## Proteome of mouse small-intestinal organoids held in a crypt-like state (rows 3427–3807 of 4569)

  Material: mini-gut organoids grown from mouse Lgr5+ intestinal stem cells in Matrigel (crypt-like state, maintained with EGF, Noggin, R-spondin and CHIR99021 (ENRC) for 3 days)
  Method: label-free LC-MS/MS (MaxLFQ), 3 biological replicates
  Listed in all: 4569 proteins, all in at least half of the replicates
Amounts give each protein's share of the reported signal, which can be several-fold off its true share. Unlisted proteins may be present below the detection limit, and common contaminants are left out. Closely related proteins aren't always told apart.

rank	gene	accession	share (ppm)	found in
3427	Ccdc134	Q8C7V8	8.6	3/3
3428	Rufy1	Q8BIJ7	8.6	3/3
3429	C1galt1c1	Q9JMG2	8.6	3/3
3430	Slc12a9	Q99MR3	8.6	3/3
3431	Arpc1a	Q9R0Q6	8.6	3/3
3432	Ddx49	Q4FZF3	8.6	3/3
3433	Agpat2	Q8K3K7	8.6	3/3
3434	Plbd2	Q3TCN2	8.6	3/3
3435	Topbp1	Q6ZQF0	8.6	3/3
3436	Chmp6	P0C0A3	8.5	3/3
3437	Ints2	Q80UK8	8.5	3/3
3438	Tcaf2	Q921K8	8.5	3/3
3439	Gnpat	P98192	8.5	3/3
3440	Hgh1	Q8C3I8	8.5	3/3
3441	Trrap	Q80YV3	8.5	3/3
3442	Kiaa2013	Q91X21	8.5	3/3
3443	Crebbp/Ep300	P45481	8.5	3/3
3444	Cog8	Q9JJA2	8.5	3/3
3445	Myo7a	P97479	8.5	3/3
3446	Bod1l	E9Q6J5	8.5	3/3
3447	Stn1	Q8K2X3	8.5	3/3
3448	Tmem70	Q921N7	8.5	3/3
3449	Trmu	Q9DAT5	8.5	3/3
3450	Etv6	P97360	8.5	3/3
3451	Stx8	O88983	8.5	3/3
3452	Wdr11	Q8K1X1	8.5	3/3
3453	Pter	Q60866	8.4	3/3
3454	Lgmn	O89017	8.4	3/3
3455	Cd9	P40240	8.4	3/3
3456	Nxt1/Nxt2	Q9QZV9	8.4	3/3
3457	Vps26c	O35075	8.4	3/3
3458	Tead1/Tead3/Tead2/…	P30051	8.4	3/3
3459	Sdhaf2	Q8C6I2	8.4	3/3
3460	Hmg20a	Q9DC33	8.4	3/3
3461	Ralgapa2	A3KGS3	8.3	3/3
3462	Ldhd	Q7TNG8	8.3	3/3
3463	Vps53	Q8CCB4	8.3	3/3
3464	Sap130	Q8BIH0	8.2	3/3
3465	Tmem120a	Q8C1E7	8.2	3/3
3466	Knop1	Q9Z2Q2	8.2	3/3
3467	Osbpl9	A2A8Z1	8.2	3/3
3468	Uqcc5	Q8C1Q6	8.2	3/3
3469	Ptgfrn	Q9WV91	8.2	3/3
3470	Leo1	Q5XJE5	8.2	3/3
3471	Exoc1	Q8R3S6	8.2	3/3
3472	Nudt16l1	Q8VHN8	8.1	3/3
3473	Thoc3	Q8VE80	8.1	3/3
3474	Epn1	Q80VP1	8.1	3/3
3475	Oard1	Q8R5F3	8.1	3/3
3476	Fam210a	Q8BGY7	8.1	3/3
3477	Casz1	Q9CWL2	8.1	3/3
3478	Tprn	A2AI08	8.1	3/3
3479	Exoc5	Q3TPX4	8.1	3/3
3480	Alkbh5	Q3TSG4	8.1	3/3
3481	Rida	P52760	8.1	3/3
3482	Ca2	P00920	8.1	3/3
3483	Nars2	Q8BGV0	8.1	3/3
3484	Arl3	Q9WUL7	8.1	3/3
3485	Cmss1	Q9CZT6	8.1	3/3
3486	Stom	P54116	8.1	3/3
3487	Cdcp1	Q5U462	8	3/3
3488	Psmf1	Q8BHL8	8	3/3
3489	Frmd8	Q3UFK8	8	3/3
3490	Lemd3	Q9WU40	8	3/3
3491	Ehmt2	Q9Z148	8	3/3
3492	Pld3	O35405	8	3/3
3493	Zzef1	Q5SSH7	8	3/3
3494	Pard3	Q99NH2	8	3/3
3495	Acot11	Q8VHQ9	8	3/3
3496	Mcfd2	Q8K5B2	8	3/3
3497	Psen1	P49769	8	3/3
3498	Terf2	O35144	8	3/3
3499	Toe1	Q9D2E2	8	3/3
3500	Tgoln1/Tgoln2	Q62313	8	3/3
3501	Heatr5b	Q8C547	8	3/3
3502	Hax1	O35387	7.9	3/3
3503	Stambp	Q9CQ26	7.9	3/3
3504	Sdad1	Q80UZ2	7.9	3/3
3505	Apaf1	O88879	7.9	3/3
3506	Cog2	Q921L5	7.9	3/3
3507	Trim31	Q8R0K2	7.9	3/3
3508	Cldn15	Q9Z0S5	7.9	3/3
3509	Ate1	Q9Z2A5	7.9	3/3
3510	Phactr4	Q501J7	7.9	3/3
3511	Trim32	Q8CH72	7.9	3/3
3512	Foxk1	P42128	7.9	3/3
3513	Nlrc4	Q3UP24	7.9	3/3
3514	Cib1	Q9Z0F4	7.9	3/3
3515	Hmgcr	Q01237	7.8	3/3
3516	Armc8	Q9DBR3	7.8	3/3
3517	Rmdn1	Q9DCV4	7.8	3/3
3518	Cdc123	Q8CII2	7.8	3/3
3519	Ddx50	Q99MJ9	7.8	3/3
3520	Gprc5a	Q8BHL4	7.8	3/3
3521	Tox4	Q8BU11	7.8	3/3
3522	Stx3	Q64704	7.8	3/3
3523	Vps52	Q8C754	7.8	3/3
3524	Lims1	Q99JW4	7.8	3/3
3525	Gltp	Q9JL62	7.8	3/3
3526	Aak1	Q3UHJ0	7.8	3/3
3527	Atad2	Q8CDM1	7.8	3/3
3528	Llgl1	Q80Y17	7.7	3/3
3529	Elovl7	Q9D2Y9	7.7	3/3
3530	Chmp4c	Q9D7F7	7.7	3/3
3531	Sult1c2	Q9D939	7.7	3/3
3532	Otud6b	Q8K2H2	7.7	3/3
3533	Med1	Q925J9	7.7	3/3
3534	Rtf1	A2AQ19	7.7	3/3
3535	Cnot3	Q8K0V4	7.7	3/3
3536	Amacr	O09174	7.7	3/3
3537	Polr1b	P70700	7.7	3/3
3538	Ppwd1	Q8CEC6	7.7	3/3
3539	Surf6	P70279	7.7	3/3
3540	Cox7a2l	Q61387	7.7	3/3
3541	Zbtb7a	O88939	7.7	3/3
3542	Ints14	Q8R3P6	7.6	3/3
3543	Fastkd5	Q7TMV3	7.6	3/3
3544	Znf830	Q8R1N0	7.6	3/3
3545	Trmt1	Q3TX08	7.6	3/3
3546	Stard4	Q99JV5	7.6	3/3
3547	Tapt1	Q4VBD2	7.6	3/3
3548	Chga	P26339	7.6	3/3
3549	Cfl2	P45591	7.6	3/3
3550	Polr1g	Q76KJ5	7.6	3/3
3551	Gsk3a	Q2NL51	7.6	3/3
3552	Uba5	Q8VE47	7.5	3/3
3553	Rexo4	Q6PAQ4	7.5	3/3
3554	Fcho2	Q3UQN2	7.5	3/3
3555	Nsa2	Q9CR47	7.5	3/3
3556	Tmem126a	Q9D8Y1	7.5	3/3
3557	Rbks	Q8R1Q9	7.5	3/3
3558	Rnaseh2c	Q9CQ18	7.5	3/3
3559	Morf4l1	P60762	7.5	3/3
3560	Golt1b	Q9CR60	7.5	3/3
3561	Rnaseh2b	Q80ZV0	7.5	3/3
3562	Morc3	F7BJB9	7.5	3/3
3563	Dhrs13	Q5SS80	7.5	3/3
3564	Cobll1	Q3UMF0	7.5	3/3
3565	Trip10	Q8CJ53	7.4	3/3
3566	Uckl1	Q91YL3	7.4	3/3
3567	Ciao2b	Q9D187	7.4	3/3
3568	Slc5a1	Q8C3K6	7.4	3/3
3569	Atg5	Q99J83	7.4	3/3
3570	Coq8b	Q566J8	7.4	3/3
3571	Chchd6	Q91VN4	7.4	3/3
3572	Pkp1	P97350	7.4	3/3
3573	Ptk2	P34152	7.4	3/3
3574	Cds2	Q99L43	7.3	3/3
3575	Samd9l	Q69Z37	7.3	3/3
3576	Ppig	A2AR02	7.3	3/3
3577	Rab3gap1	Q80UJ7	7.3	3/3
3578	Tmem236	A2ARJ3	7.3	3/3
3579	Rpp38	Q80UU2	7.3	3/3
3580	Stag1	Q9D3E6	7.3	3/3
3581	Parp9	Q8CAS9	7.3	3/3
3582	Klhdc4	Q921I2	7.3	3/3
3583	Carnmt1	Q80UY1	7.3	3/3
3584	Fam3a	Q9D8T0	7.3	3/3
3585	Nanp	Q9CPT3	7.2	3/3
3586	Inf2	Q0GNC1	7.2	3/3
3587	Mgat2	Q921V5	7.2	3/3
3588	Cfap20	Q8BTU1	7.2	3/3
3589	B4galt1	P15535	7.2	3/3
3590	Txnrd2	Q9JLT4	7.2	3/3
3591	Use1	Q9CQ56	7.2	3/3
3592	Hspa13	Q8BM72	7.2	3/3
3593	Ndufaf4	Q9D1H6	7.2	3/3
3594	Polr2g	P62488	7.2	3/3
3595	Deptor	Q570Y9	7.2	3/3
3596	Mff	Q6PCP5	7.2	3/3
3597	Ggact	Q923B0	7.1	3/3
3598	Ints8	Q80V86	7.1	3/3
3599	Dock9	Q8BIK4	7.1	3/3
3600	Nmd3	Q99L48	7.1	3/3
3601	Mgme1	Q9CXC3	7.1	3/3
3602	Cdkn2aipnl	Q9D211	7.1	3/3
3603	Pdss2	Q33DR3	7.1	3/3
3604	Mcee	Q9D1I5	7.1	3/3
3605	Ube2v2	Q9D2M8	7.1	3/3
3606	Polr2l	P62876	7.1	3/3
3607	Cryzl1	Q921W4	7.1	3/3
3608	Fars2	Q99M01	7	3/3
3609	Abcc1	O35379	7	3/3
3610	Ctu2	Q3U308	7	3/3
3611	Baz2a	Q91YE5	7	3/3
3612	Pou2f1/Pou2f3/Pou2f2	P25425	7	3/3
3613	Cdk5	P49615	7	3/3
3614	Arg2	O08691	7	3/3
3615	Smarcad1	Q04692	7	3/3
3616	Dguok	Q9QX60	7	3/3
3617	Hypk	Q9CR41	7	3/3
3618	Nol8	Q3UHX0	7	3/3
3619	Srgap2	Q91Z67	7	3/3
3620	Enoph1	Q8BGB7	6.9	3/3
3621	Wdr48	Q8BH57	6.9	3/3
3622	Nsd3	Q6P2L6	6.9	3/3
3623	Parp2	O88554	6.9	3/3
3624	Akt1	P31750	6.9	3/3
3625	Man1b1	A2AJ15	6.9	3/3
3626	Cmtm4	Q8CJ61	6.9	3/3
3627	Scly	Q9JLI6	6.9	3/3
3628	Pkp4	Q68FH0	6.9	3/3
3629	Sun2	Q8BJS4	6.9	3/3
3630	Pgpep1	Q9ESW8	6.8	3/3
3631	Gtf3c5	Q8R2T8	6.8	3/3
3632	Fxn	O35943	6.8	3/3
3633	Ddx28	Q9CWT6	6.8	3/3
3634	Rpusd4	Q9CWX4	6.8	3/3
3635	Limd1	Q9QXD8	6.8	3/3
3636	Fam76b	Q80XP8	6.8	3/3
3637	Rwdd1	Q9CQK7	6.8	3/3
3638	Smoc2	Q8CD91	6.8	3/3
3639	Ints6	Q6PCM2	6.8	3/3
3640	Osbpl6	Q8BXR9	6.8	3/3
3641	Akap13	E9Q394	6.7	3/3
3642	Naa30	Q8CES0	6.7	3/3
3643	Gcnt3	Q5JCT0	6.7	3/3
3644	Brd8	Q8R3B7	6.7	3/3
3645	Vill	Q91YD6	6.7	3/3
3646	Arhgef5	E9Q7D5	6.7	3/3
3647	Tubal3	Q3UX10	6.7	3/3
3648	Golga3	P55937	6.7	3/3
3649	Pfkfb2	P70265	6.6	3/3
3650	Rpf1	Q7TND5	6.6	3/3
3651	Actr10	Q9QZB7	6.6	3/3
3652	Yif1b	Q9CX30	6.6	3/3
3653	Vps18	Q8R307	6.6	3/3
3654	Fnbp1l	Q8K012	6.6	3/3
3655	Tmem9b/Tmem9	Q9JJR8	6.6	3/3
3656	Acad10	Q8K370	6.6	3/3
3657	Hsdl1	Q8BTX9	6.6	3/3
3658	Med14	A2ABV5	6.6	3/3
3659	Vps50	Q8CI71	6.6	3/3
3660	Ppp2r5e	Q61151	6.6	3/3
3661	Iah1	Q9DB29	6.6	3/3
3662	Isca1	Q9D924	6.6	3/3
3663	Cnot2	Q8C5L3	6.6	3/3
3664	Sirt2	Q8VDQ8	6.6	3/3
3665	Ca8	P28651	6.6	3/3
3666	Brd2	Q7JJ13	6.6	3/3
3667	Cog1	Q9Z160	6.6	3/3
3668	Kif22	Q3V300	6.6	3/3
3669	Parp4	E9PYK3	6.6	3/3
3670	Naa16	Q9DBB4	6.5	3/3
3671	Mboat7	Q8CHK3	6.5	3/3
3672	Clcn3	P51791	6.5	3/3
3673	Hpf1	Q8CFE2	6.5	3/3
3674	Sipa1l3	G3X9J0	6.5	3/3
3675	Tex30	Q3TUU5	6.5	3/3
3676	Gpatch8	A2A6A1	6.5	3/3
3677	Reps1	O54916	6.5	3/3
3678	Lsm14b	Q8CGC4	6.5	3/3
3679	Vps45	P97390	6.5	3/3
3680	Hsd17b2	P51658	6.5	3/3
3681	Inpp5f	Q8CDA1	6.5	3/3
3682	Anapc5	Q8BTZ4	6.5	3/3
3683	Grpel2	O88396	6.5	3/3
3684	Reep4	Q8K072	6.4	3/3
3685	Yipf3	Q3UDR8	6.4	3/3
3686	Pfkm	P47857	6.4	3/3
3687	Prrc2b	Q7TPM1	6.4	3/3
3688	Dennd4c	A6H8H2	6.4	3/3
3689	Micall2	Q3TN34	6.4	3/3
3690	Mme	Q61391	6.3	3/3
3691	Bet1	O35623	6.3	3/3
3692	Rnf114	Q9ET26	6.3	3/3
3693	Ubxn7	Q6P5G6	6.3	3/3
3694	Pkn2	Q8BWW9	6.3	3/3
3695	Soat2	O88908	6.3	3/3
3696	Gip	P48756	6.3	3/3
3697	Kdm5c	P41230	6.3	3/3
3698	Sccpdh	Q8R127	6.3	3/3
3699	Sigirr	Q9JLZ8	6.3	3/3
3700	Cdk7	Q03147	6.3	3/3
3701	Urb1	Q571H0	6.3	3/3
3702	Ipo8	Q7TMY7	6.3	3/3
3703	Trmt5	Q9D0C4	6.3	3/3
3704	Fbln1	Q08879	6.2	3/3
3705	Pole	Q9WVF7	6.2	3/3
3706	Ifngr1	P15261	6.2	3/3
3707	Slc25a17	O70579	6.2	3/3
3708	Dnm3	Q8BZ98	6.2	3/3
3709	Rusf1	Q91W34	6.2	3/3
3710	Eif2d	Q61211	6.2	3/3
3711	Hs2st1	Q8R3H7	6.2	3/3
3712	Washc4	Q3UMB9	6.2	3/3
3713	Isca2	Q9DCB8	6.2	3/3
3714	Msi1	Q61474	6.2	3/3
3715	Smn1	P97801	6.2	3/3
3716	Bag5	Q8CI32	6.2	3/3
3717	Slc35a1	Q61420	6.2	3/3
3718	Rrp8	Q9DB85	6.2	3/3
3719	Tbc1d13	Q8R3D1	6.2	3/3
3720	Vkorc1l1	Q6TEK5	6.2	3/3
3721	Far2	Q7TNT2	6.2	3/3
3722	Gtf2b	P62915	6.2	3/3
3723	Siae	P70665	6.1	3/3
3724	Ccdc127	Q3TC33	6.1	3/3
3725	Tsen34	Q8BMZ5	6.1	3/3
3726	Dtd1	Q9DD18	6.1	3/3
3727	Wbp4	Q61048	6.1	3/3
3728	Uaca	Q8CGB3	6.1	3/3
3729	Noxa1	Q8CJ00	6.1	3/3
3730	Uevld	Q3U1V6	6.1	3/3
3731	Ercc6l	Q8BHK9	6.1	3/3
3732	Vim	P20152	6.1	3/3
3733	Evi5	P97366	6.1	2/3
3734	Phf2	Q9WTU0	6.1	3/3
3735	Rdh14	Q9ERI6	6	3/3
3736	Pex26	Q8BGI5	6	3/3
3737	Exoc2	Q9D4H1	6	3/3
3738	Dpyd	Q8CHR6	6	3/3
3739	Ankrd28	Q505D1	6	3/3
3740	Txnip	Q8BG60	6	3/3
3741	Trpm4	Q7TN37	6	3/3
3742	Znf512	Q69Z99	6	3/3
3743	Atg7	Q9D906	6	3/3
3744	Znfx1	Q8R151	6	3/3
3745	Slc12a8	Q8VI23	6	3/3
3746	Ctdspl/Ctdsp1	P58465	6	3/3
3747	Dnajc19	Q9CQV7	6	3/3
3748	Unc119b	Q8C4B4	5.9	3/3
3749	Ghrl	Q9EQX0	5.9	3/3
3750	Hdhd2	Q3UGR5	5.9	3/3
3751	Trappc11	B2RXC1	5.9	3/3
3752	Ppil4	Q9CXG3	5.9	3/3
3753	Tma16	Q9CR02	5.9	3/3
3754	Rnase4	Q9JJH1	5.9	3/3
3755	Srbd1	Q497V5	5.9	3/3
3756	Selenot	P62342	5.9	3/3
3757	Tfb1m	Q8JZM0	5.9	3/3
3758	Ccdc9	Q8VC31	5.9	3/3
3759	Golga1	Q9CW79	5.9	3/3
3760	Chd2	E9PZM4	5.9	3/3
3761	Armc6	Q8BNU0	5.9	3/3
3762	Kntc1	Q8C3Y4	5.9	3/3
3763	Tmem45b	Q8VCZ2	5.8	3/3
3764	Sppl2a	Q9JJF9	5.8	3/3
3765	Tbc1d17	Q8BYH7	5.8	3/3
3766	Spin1	Q61142	5.8	3/3
3767	Camk2g	Q923T9	5.8	3/3
3768	Snf8	Q9CZ28	5.8	3/3
3769	Arfgef2	A2A5R2	5.8	3/3
3770	Tmem59	Q9QY73	5.8	3/3
3771	Grtp1	Q9D3N8	5.8	3/3
3772	Triobp	Q99KW3	5.8	3/3
3773	Dcaf1	Q80TR8	5.8	3/3
3774	Rngtt	O55236	5.8	3/3
3775	Vrk2	Q8BN21	5.8	3/3
3776	Gtf3c4	Q8BMQ2	5.8	3/3
3777	Nbn	Q9R207	5.8	3/3
3778	Retreg3	Q9CQV4	5.8	3/3
3779	Sra1	Q80VJ2	5.8	3/3
3780	Adprs	Q8CG72	5.8	3/3
3781	Aldh1l2	Q8K009	5.8	3/3
3782	Nrbp1	Q99J45	5.7	3/3
3783	Ercc2	O08811	5.7	3/3
3784	Eri1	Q7TMF2	5.7	3/3
3785	Mfsd1	Q9DC37	5.7	3/3
3786	Zc3hc1	Q80YV2	5.7	3/3
3787	Commd2	Q8BXC6	5.7	3/3
3788	Ptdss1	Q99LH2	5.7	3/3
3789	Pipox	Q9D826	5.7	3/3
3790	Serhl	Q9EPB5	5.7	3/3
3791	Lhpp	Q9D7I5	5.7	3/3
3792	Commd3	Q63829	5.7	3/3
3793	Lrp1	Q91ZX7	5.7	3/3
3794	Tacc2	Q9JJG0	5.7	3/3
3795	Babam1	Q3UI43	5.7	3/3
3796	Heatr3	Q8BQM4	5.6	3/3
3797	Nubp1	Q9R060	5.6	3/3
3798	Sort1	Q6PHU5	5.6	3/3
3799	Ltv1	Q6NSQ7	5.6	3/3
3800	Arid5b	Q8BM75	5.6	3/3
3801	Stat6	P52633	5.6	3/3
3802	Exoc7	O35250	5.6	3/3
3803	Senp1	P59110	5.6	3/3
3804	Nusap1	Q9ERH4	5.6	3/3
3805	Sugp1	Q8CH02	5.6	3/3
3806	Kct2	Q8K201	5.6	3/3
3807	Mmab	Q9D273	5.6	3/3